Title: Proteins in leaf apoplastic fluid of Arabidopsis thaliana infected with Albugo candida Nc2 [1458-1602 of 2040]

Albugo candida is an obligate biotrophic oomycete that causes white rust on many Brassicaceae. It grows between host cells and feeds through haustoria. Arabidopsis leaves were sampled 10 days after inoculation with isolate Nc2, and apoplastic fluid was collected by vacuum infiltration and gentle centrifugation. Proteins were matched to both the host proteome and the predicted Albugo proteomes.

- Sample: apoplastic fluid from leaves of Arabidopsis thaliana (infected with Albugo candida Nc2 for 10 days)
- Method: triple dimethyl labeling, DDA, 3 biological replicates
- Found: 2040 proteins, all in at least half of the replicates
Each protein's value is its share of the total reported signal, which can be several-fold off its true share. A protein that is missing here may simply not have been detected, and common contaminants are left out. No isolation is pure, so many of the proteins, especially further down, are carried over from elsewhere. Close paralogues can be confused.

Rank	Symbol	Accession	Description	Organism	Share (ppm)	Seen in
1458	PAE6	Q84JS1	Pectin acetylesterase 6	Arabidopsis thaliana	9	3/3
1459	AKR2A	Q9SAR5	Ankyrin repeat domain-containing protein 2A	Arabidopsis thaliana	8.9	3/3
1460	CYOP	Q949P2	Probable cytosolic oligopeptidase A	Arabidopsis thaliana	8.8	3/3
1461	SSL11	P92976	Protein STRICTOSIDINE SYNTHASE-LIKE 11	Arabidopsis thaliana	8.8	3/3
1462	At3g12390/At5g13850	Q9LHG9	Nascent polypeptide-associated complex subunit alpha-like protein 1	Arabidopsis thaliana	8.7	3/3
1463	UGT75B1	Q9LR44	UDP-glycosyltransferase 75B1	Arabidopsis thaliana	8.7	3/3
1464	AHB2	O24521	Anaerobic nitrite reductase AHB2	Arabidopsis thaliana	8.7	3/3
1465	ACR12	Q9LZ23	ACT domain-containing protein ACR12	Arabidopsis thaliana	8.6	3/3
1466	ALY3	Q94EH8	THO complex subunit 4C	Arabidopsis thaliana	8.6	3/3
1467	At1g21440	Q501F7	At1g21440	Arabidopsis thaliana	8.6	3/3
1468	SAL1	Q42546	3'(2'),5'-bisphosphate nucleotidase 1	Arabidopsis thaliana	8.6	2/3
1469	PGLP2	Q8GWU0	Phosphoglycolate phosphatase 2	Arabidopsis thaliana	8.6	3/3
1470	AIR3	Q9ZSP5	Subtilisin-like protease SBT5.3	Arabidopsis thaliana	8.6	3/3
1471	At4g17470	Q501G7	Alpha/beta-Hydrolases superfamily protein	Arabidopsis thaliana	8.5	2/3
1472	RPL3A	Q9SKX4	Large ribosomal subunit protein uL3c	Arabidopsis thaliana	8.5	3/3
1473	CCI46862.1	CCI46862.1	unnamed protein product	Albugo candida	8.4	2/3
1474	CCI42682.1	CCI42682.1	unnamed protein product	Albugo candida	8.4	2/3
1475	RAD23C	Q84L31	Ubiquitin receptor RAD23c	Arabidopsis thaliana	8.3	3/3
1476	D2HGDH	O23240	D-2-hydroxyglutarate dehydrogenase, mitochondrial	Arabidopsis thaliana	8.3	3/3
1477	ATJ2/ATJ3	P42825	Chaperone protein dnaJ 2	Arabidopsis thaliana	8.3	3/3
1478	At4g15545	Q93W28	Uncharacterized protein At4g15545	Arabidopsis thaliana	8.3	2/3
1479	At1g17030	Q8GWU4	Uncharacterized protein At1g17030/F20D23_27	Arabidopsis thaliana	8.2	3/3
1480	PIFI	Q9LVZ5	Protein POST-ILLUMINATION CHLOROPHYLL FLUORESCENCE INCREASE, chloroplastic	Arabidopsis thaliana	8.2	3/3
1481	GDPD6	Q9SD81	Glycerophosphodiester phosphodiesterase GDPD6	Arabidopsis thaliana	8.2	2/3
1482	GSTL2	Q9M2W2	Glutathione S-transferase L2, chloroplastic	Arabidopsis thaliana	8.2	3/3
1483	UBA1	P93028	Ubiquitin-activating enzyme E1 1	Arabidopsis thaliana	8.2	3/3
1484	HGO	Q9ZRA2	Homogentisate 1,2-dioxygenase	Arabidopsis thaliana	8.1	3/3
1485	At5g56260	Q9FH13	Putative 4-hydroxy-4-methyl-2-oxoglutarate aldolase 3	Arabidopsis thaliana	8	3/3
1486	IAR4	Q8H1Y0	Pyruvate dehydrogenase E1 component subunit alpha-2, mitochondrial	Arabidopsis thaliana	8	3/3
1487	ASN2	Q9LV77	Asparagine synthetase [glutamine-hydrolyzing] 2	Arabidopsis thaliana	8	3/3
1488	TIF3B1	Q9C5Z1	Eukaryotic translation initiation factor 3 subunit B	Arabidopsis thaliana	8	3/3
1489	CCI48051.1	CCI48051.1	unnamed protein product	Albugo candida	8	3/3
1490	PDF1.2A/PDF1.2C/PDF1.3/…	Q9FI23	Defensin-like protein 16	Arabidopsis thaliana	7.9	2/3
1491	At2g24280	A0A1P8AZZ1	Alpha/beta-Hydrolases superfamily protein	Arabidopsis thaliana	7.9	3/3
1492	CWINV6	Q8W4S6	Beta-fructofuranosidase, insoluble isoenzyme CWINV6	Arabidopsis thaliana	7.9	3/3
1493	At5g43830	Q9FG81	Aluminum induced protein with YGL and LRDR motifs	Arabidopsis thaliana	7.9	3/3
1494	At2g27500	Q9ZQG9	Glucan endo-1,3-beta-glucosidase 14	Arabidopsis thaliana	7.8	3/3
1495	ATMRK1	F4J0Y1	Protein kinase superfamily protein	Arabidopsis thaliana	7.8	3/3
1496	ACD6	Q8LPS2	Protein ACCELERATED CELL DEATH 6	Arabidopsis thaliana	7.8	2/3
1497	PPD5	P82715	PsbP domain-containing protein 5, chloroplastic	Arabidopsis thaliana	7.7	3/3
1498	RPS5A/RPS5B	Q9ZUT9	Small ribosomal subunit protein uS7z	Arabidopsis thaliana	7.7	3/3
1499	At3g47520	Q9SN86	Malate dehydrogenase, chloroplastic	Arabidopsis thaliana	7.7	3/3
1500	T1E3_70	Q9LZ26	Aspartyl aminopeptidase	Arabidopsis thaliana	7.7	3/3
1501	At1g44820	Q9LPE9	At1g44820	Arabidopsis thaliana	7.7	3/3
1502	At1g28680	Q8LF28	Anthranilate N-hydroxycinnamoyl/benzoyltransferase, putative	Arabidopsis thaliana	7.7	3/3
1503	RPN11	Q9LT08	26S proteasome non-ATPase regulatory subunit 14 homolog	Arabidopsis thaliana	7.7	3/3
1504	CYP28	O65220	Peptidyl-prolyl cis-trans isomerase CYP28, chloroplastic	Arabidopsis thaliana	7.7	3/3
1505	PIP2-6	Q9ZV07	Probable aquaporin PIP2-6	Arabidopsis thaliana	7.7	3/3
1506	TRX4	Q39239	Thioredoxin H4	Arabidopsis thaliana	7.7	2/3
1507	FIP1	Q9SE96	GEM-like protein 1	Arabidopsis thaliana	7.7	3/3
1508	At1g07700	Q9C5C5	Thioredoxin-like 4, chloroplastic	Arabidopsis thaliana	7.6	3/3
1509	CCI10862.1	CCI10862.1	unnamed protein product	Albugo candida	7.6	2/3
1510	At1g30230/At2g18110	P48006	Elongation factor 1-delta 1	Arabidopsis thaliana	7.6	3/3
1511	At1g21350	A8MQY2	Thioredoxin superfamily protein	Arabidopsis thaliana	7.6	3/3
1512	PKP1	Q9LIK0	Plastidial pyruvate kinase 1, chloroplastic	Arabidopsis thaliana	7.6	3/3
1513	CPLS1	Q9SX29	ATP-dependent Clp protease adapter protein CLPS1, chloroplastic	Arabidopsis thaliana	7.6	3/3
1514	SDH	Q9FJ95	Sorbitol dehydrogenase	Arabidopsis thaliana	7.5	3/3
1515	At1g05835	A8MS78	Uncharacterized protein At1g05835	Arabidopsis thaliana	7.5	3/3
1516	AHA11/AHA4	Q9LV11	ATPase 11, plasma membrane-type	Arabidopsis thaliana	7.5	2/3
1517	LECRK41	O80939	L-type lectin-domain containing receptor kinase IV.1	Arabidopsis thaliana	7.5	3/3
1518	BCAT4	Q9LE06	Methionine aminotransferase BCAT4	Arabidopsis thaliana	7.4	3/3
1519	CRK14	Q8H199	Cysteine-rich receptor-like protein kinase 14	Arabidopsis thaliana	7.4	3/3
1520	NTR1	Q39243	Thioredoxin reductase 1, mitochondrial	Arabidopsis thaliana	7.4	2/3
1521	CCI43490.1	CCI43490.1	unnamed protein product	Albugo candida	7.4	2/3
1522	PIP1-1	P61837	Aquaporin PIP1-1	Arabidopsis thaliana	7.4	3/3
1523	ACP3/ACP2	P25702	Acyl carrier protein 3, chloroplastic	Arabidopsis thaliana	7.4	2/3
1524	RAF1.2	Q9SR19	Rubisco accumulation factor 1.2, chloroplastic	Arabidopsis thaliana	7.4	3/3
1525	PHB3	O04331	Prohibitin-3, mitochondrial	Arabidopsis thaliana	7.4	2/3
1526	LTA2	Q9SQI8	Dihydrolipoyllysine-residue acetyltransferase component 4 of pyruvate dehydrogenase complex, chloroplastic	Arabidopsis thaliana	7.4	3/3
1527	PAB4	O22173	Polyadenylate-binding protein 4	Arabidopsis thaliana	7.3	3/3
1528	NMT2	Q944H0	Phosphoethanolamine N-methyltransferase 2	Arabidopsis thaliana	7.3	3/3
1529	CCI44934.1	CCI44934.1	unnamed protein product	Albugo candida	7.3	3/3
1530	TS1	Q9S7B5	Threonine synthase 1, chloroplastic	Arabidopsis thaliana	7.3	3/3
1531	DUT	Q9STG6	Deoxyuridine 5'-triphosphate nucleotidohydrolase	Arabidopsis thaliana	7.2	3/3
1532	F7H2.16	Q9LMQ2	Chlorophyll a-b binding protein, chloroplastic	Arabidopsis thaliana	7.2	3/3
1533	AIG2LD	A8MRP2	AIG2-like protein D	Arabidopsis thaliana	7.2	3/3
1534	RPL35A	Q9SF53	Large ribosomal subunit protein uL29z	Arabidopsis thaliana	7.2	3/3
1535	P2	Q39173	NADP-dependent alkenal double bond reductase P2	Arabidopsis thaliana	7.2	2/3
1536	U2AF65B	Q8L716	Splicing factor U2af large subunit B	Arabidopsis thaliana	7.2	2/3
1537	XDH1/XDH2	Q8GUQ8	Xanthine dehydrogenase 1	Arabidopsis thaliana	7.2	3/3
1538	ORP3C	Q93Y40	Oxysterol-binding protein-related protein 3C	Arabidopsis thaliana	7.1	3/3
1539	APA1	O65390	Aspartic proteinase A1	Arabidopsis thaliana	7.1	3/3
1540	CCI46529.1	CCI46529.1	unnamed protein product	Albugo candida	7.1	2/3
1541	PAL1/PAL3/PAL4	P35510	Phenylalanine ammonia-lyase 1	Arabidopsis thaliana	7.1	2/3
1542	RPS16A	Q9SK22	Small ribosomal subunit protein uS9z	Arabidopsis thaliana	7.1	3/3
1543	DJ1B	Q9MAH3	Protein DJ-1 homolog B	Arabidopsis thaliana	7	2/3
1544	KIN1	P18612	Stress-induced protein KIN1	Arabidopsis thaliana	7	2/3
1545	CCI49771.1	CCI49771.1	unnamed protein product	Albugo candida	7	3/3
1546	MOP10.2	Q9FFG6	AT5g05480/MOP10_2	Arabidopsis thaliana	7	3/3
1547	At4g35360	Q8W4Q1	At4g35360/F23E12_80	Arabidopsis thaliana	7	3/3
1548	HPR2	Q9CA90	Glyoxylate/hydroxypyruvate reductase A HPR2	Arabidopsis thaliana	7	3/3
1549	TMK4	Q9LK43	Receptor-like kinase TMK4	Arabidopsis thaliana	7	3/3
1550	CPN10-2	O80504	10 kDa chaperonin 2, chloroplastic	Arabidopsis thaliana	7	2/3
1551	CUTA	P93009	Protein CutA, chloroplastic	Arabidopsis thaliana	6.9	3/3
1552	AlNc14C122G6699	CCI49799.1	ribosomal	Albugo candida	6.9	2/3
1553	CCI40483.1	CCI40483.1	unnamed protein product	Albugo candida	6.9	2/3
1554	JOX2	Q9FFF6	Jasmonate-induced oxygenase 2	Arabidopsis thaliana	6.9	2/3
1555	MRH10.13	Q9FNC4	HAD superfamily, subfamily IIIB acid phosphatase	Arabidopsis thaliana	6.8	3/3
1556	EDD1	Q8L785	Glycine--tRNA ligase, chloroplastic/mitochondrial 2	Arabidopsis thaliana	6.8	3/3
1557	At2g21250	F4IGK5	NAD(P)-linked oxidoreductase superfamily protein	Arabidopsis thaliana	6.8	3/3
1558	SYT1	Q9SKR2	Synaptotagmin-1	Arabidopsis thaliana	6.7	3/3
1559	TPL	Q94AI7	Protein TOPLESS	Arabidopsis thaliana	6.7	3/3
1560	ILL4	O04373	IAA-amino acid hydrolase ILR1-like 4	Arabidopsis thaliana	6.7	3/3
1561	CCI45953.1	CCI45953.1	unnamed protein product	Albugo candida	6.7	2/3
1562	PME35	Q9LYT5	Probable pectinesterase/pectinesterase inhibitor 35	Arabidopsis thaliana	6.7	3/3
1563	RPS23B/RPS23A	P49201	Small ribosomal subunit protein uS12y	Arabidopsis thaliana	6.7	2/3
1564	VHA-F	Q9ZQX4	V-type proton ATPase subunit F	Arabidopsis thaliana	6.7	3/3
1565	IGPS	P49572	Indole-3-glycerol phosphate synthase, chloroplastic	Arabidopsis thaliana	6.6	3/3
1566	RPL10AB	P59230	Large ribosomal subunit protein uL1y	Arabidopsis thaliana	6.6	3/3
1567	T16L4.100	Q9SU88	S-adenosyl-L-methionine-dependent methyltransferases superfamily protein	Arabidopsis thaliana	6.6	3/3
1568	At4g28100	Q9SUC9	Uncharacterized GPI-anchored protein At4g28100	Arabidopsis thaliana	6.6	3/3
1569	PIP1-5	Q8LAA6	Probable aquaporin PIP1-5	Arabidopsis thaliana	6.5	3/3
1570	PMAT1	Q940Z5	Phenolic glucoside malonyltransferase 1	Arabidopsis thaliana	6.5	3/3
1571	At1g01080	A0A1P8APK3	RNA-binding (RRM/RBD/RNP motifs) family protein	Arabidopsis thaliana	6.5	3/3
1572	At2g33255	Q8RYE9	Haloacid dehalogenase-like hydrolase domain-containing protein At2g33255	Arabidopsis thaliana	6.5	3/3
1573	At3g26460	Q9LIM9	Major latex protein-like	Arabidopsis thaliana	6.5	3/3
1574	GLL23	Q8W4H8	Inactive GDSL esterase/lipase-like protein 23	Arabidopsis thaliana	6.4	3/3
1575	At5g67150	Q9FH98	Anthranilate N-hydroxycinnamoyl/benzoyltransferase-like protein	Arabidopsis thaliana	6.4	3/3
1576	ECI3	O23300	Enoyl-CoA delta isomerase 3	Arabidopsis thaliana	6.4	3/3
1577	BCA4	Q94CE4	Beta carbonic anhydrase 4	Arabidopsis thaliana	6.4	3/3
1578	SCPL25	Q8L9Y0	Serine carboxypeptidase-like 25	Arabidopsis thaliana	6.4	3/3
1579	RPL10A/RPL10B	Q93VT9	Large ribosomal subunit protein uL16z	Arabidopsis thaliana	6.4	2/3
1580	DXR	Q9XFS9	1-deoxy-D-xylulose 5-phosphate reductoisomerase, chloroplastic	Arabidopsis thaliana	6.4	3/3
1581	UGLYAH	Q8GXV5	(S)-ureidoglycine aminohydrolase	Arabidopsis thaliana	6.3	3/3
1582	MSRB2	Q9C5C8	Peptide methionine sulfoxide reductase B2, chloroplastic	Arabidopsis thaliana	6.3	3/3
1583	RPS10B	Q9FFS8	Small ribosomal subunit protein eS10y	Arabidopsis thaliana	6.3	2/3
1584	PFK1	Q9M0F9	ATP-dependent 6-phosphofructokinase 1	Arabidopsis thaliana	6.3	2/3
1585	At1g26160	Q93ZV1	5-deoxynucleotidase	Arabidopsis thaliana	6.3	3/3
1586	ACLA-1	Q9SGY2	ATP-citrate synthase alpha chain protein 1	Arabidopsis thaliana	6.3	3/3
1587	At3g05625	Q8GUK5	At3g05625	Arabidopsis thaliana	6.3	3/3
1588	VDAC3	Q9SMX3	Mitochondrial outer membrane protein porin 3	Arabidopsis thaliana	6.2	3/3
1589	RPS11A	P16181	Small ribosomal subunit protein uS17z	Arabidopsis thaliana	6.2	3/3
1590	AlNc14C226G9215	CCI41968.1	40S riboso	Albugo candida	6.2	2/3
1591	At4g37560	A0A1P8B392	Acetamidase/Formamidase family protein	Arabidopsis thaliana	6.2	3/3
1592	At2g40290	Q9SIZ2	Eukaryotic translation initiation factor 2 subunit alpha homolog	Arabidopsis thaliana	6.2	3/3
1593	NAGK	Q9SCL7	Acetylglutamate kinase, chloroplastic	Arabidopsis thaliana	6.2	2/3
1594	TED4	Q9LJQ3	AT3g18280/MIE15_7	Arabidopsis thaliana	6.1	3/3
1595	A39	Q9S9K4	Aspartic proteinase 39	Arabidopsis thaliana	6.1	2/3
1596	POP2	Q94CE5	Gamma-aminobutyrate transaminase POP2, mitochondrial	Arabidopsis thaliana	6.1	3/3
1597	PCNA/PCNA2	Q9M7Q7	Proliferating cellular nuclear antigen 1	Arabidopsis thaliana	6.1	3/3
1598	NUDT1	Q9CA40	Nudix hydrolase 1	Arabidopsis thaliana	6	3/3
1599	XTH33	Q8LC45	Probable xyloglucan endotransglucosylase/hydrolase protein 33	Arabidopsis thaliana	6	2/3
1600	At5g48960	F4K3A9	HAD-superfamily hydrolase, subfamily IG, 5-nucleotidase	Arabidopsis thaliana	6	2/3
1601	Lhb1B1	Q39142	Chlorophyll a-b binding protein, chloroplastic	Arabidopsis thaliana	5.9	3/3
1602	At1g74010	Q9C9C2	strictosidine synthase	Arabidopsis thaliana	5.9	2/3